Tm7sf3 (Transmembrane 7 superfamily member 3) in Rattus norvegicus

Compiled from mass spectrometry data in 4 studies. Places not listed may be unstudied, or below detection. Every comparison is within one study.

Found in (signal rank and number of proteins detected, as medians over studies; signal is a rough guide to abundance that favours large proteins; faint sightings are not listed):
  bone marrow mesenchymal stromal cells: no. 2300 of 7300 (1 study)
  NR8383 cells: no. 4100 of 6000 (1 study)
  INS-1E cells: no. 5800 of 10000 (1 study)

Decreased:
  membrane-enriched fraction of rat L6 myoblast cell line differentiated into myotubes; 1 day of differentiation vs undifferentiated myoblasts: 1.3x (n=3)
  membrane-enriched fraction of rat L6 myoblast cell line differentiated into myotubes; 3 days of differentiation vs undifferentiated myoblasts: 1.7x (n=3)
  membrane-enriched fraction of rat L6 myoblast cell line differentiated into myotubes; 7-day myotubes vs undifferentiated myoblasts: 2.2x (n=3)

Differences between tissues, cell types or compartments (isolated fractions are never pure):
  Rattus norvegicus INS-1E cells; membrane fraction vs total lysate: 1.6x higher (n=3)